# Rattus norvegicus Akap6 (A-kinase anchor protein 6)

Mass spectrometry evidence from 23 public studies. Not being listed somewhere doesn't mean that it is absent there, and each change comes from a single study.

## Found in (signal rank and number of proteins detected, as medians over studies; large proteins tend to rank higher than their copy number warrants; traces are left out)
- cultured neuronal cells  #590 of 6300 (1 study)
- left atrium  #1300 of 5600 (1 study)
- cardiomyocytes  #1200 of 5500 (1 study)
- right atrium  #1300 of 5700 (1 study)
- heart  #1100 of 3400 (6 studies, 170 to 3100)
- atrial cardiomyocytes  #1400 of 4400 (1 study)
- PC12 cells  #960 of 1900 (1 study)
- right ventricle  #1700 of 5300 (1 study)
- left ventricle  #1800 of 5400 (1 study)
- cortical neurons  #1800 of 4700 (1 study)
- lateral septum  #2000 of 3800 (1 study)
- heart ventricle  #1500 of 2100 (1 study)
- heart left ventricle  #2100 of 3400 (1 study)
- medial amygdala  #2500 of 4500 (1 study)
- hippocampus  #3400 of 7300 (2 studies, 2100 to 4800)
- frontal cortex  #3500 of 6700 (1 study)
- spinal cord  #5000 of 7100 (1 study)

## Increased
- membrane-enriched fraction of rat L6 myoblast cell line differentiated into myotubes; 1 day of differentiation vs undifferentiated myoblasts: 1.6× (n=3)
- membrane-enriched fraction of rat L6 myoblast cell line differentiated into myotubes; 3 days of differentiation vs undifferentiated myoblasts: 2× (n=3)
- membrane-enriched fraction of rat L6 myoblast cell line differentiated into myotubes; 7-day myotubes vs undifferentiated myoblasts: 1.9× (n=3)
- rat PC12 cells (total cell lysate); ATG5 knockout vs wild type: 1.8× (n=3)

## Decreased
- neonatal rat ventricular myocytes in culture; Tbx18 transduction vs GFP transduction: 1.6× (n=5)

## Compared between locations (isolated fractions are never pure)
- heart tissue of rats; left atrium vs left ventricle: 1.7× higher (n=3)
- heart tissue of rats; right atrium vs right ventricle: 1.6× higher (n=3)

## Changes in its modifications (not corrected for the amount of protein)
- S1323 phosphorylation (Q9WVC7): differentiated rat L6 myotubes; aripiprazole vs untreated: 2.2× lower (n=4)
- S1323 phosphorylation (Q9WVC7): differentiated rat L6 myotubes; thapsigargin vs untreated: 1.9× higher (n=4)
- S1323 phosphorylation (Q9WVC7): differentiated rat L6 myotubes; hyperosmotic stress vs untreated: 2.1× higher (n=3)
- S1326 phosphorylation (Q9WVC7): differentiated rat L6 myotubes; aripiprazole vs untreated: 2× lower (n=4)
- S1653 phosphorylation (Q9WVC7): differentiated rat L6 myotubes; DNP vs untreated: 2.2× higher (n=4)
- S1653 phosphorylation (Q9WVC7): differentiated rat L6 myotubes; aripiprazole vs untreated: 1.9× higher (n=4)
- S1653 phosphorylation (Q9WVC7): differentiated rat L6 myotubes; hyperosmotic stress vs untreated: 2.3× higher (n=3)
- S351 phosphorylation (Q9WVC7): differentiated rat L6 myotubes; hyperosmotic stress vs untreated: 1.6× higher (n=3)
- S447 phosphorylation (Q9WVC7): differentiated rat L6 myotubes; DNP vs untreated: 3.3× lower (n=4)
- S562 phosphorylation (Q9WVC7): differentiated rat L6 myotubes; DNP vs untreated: 4.8× higher (n=4)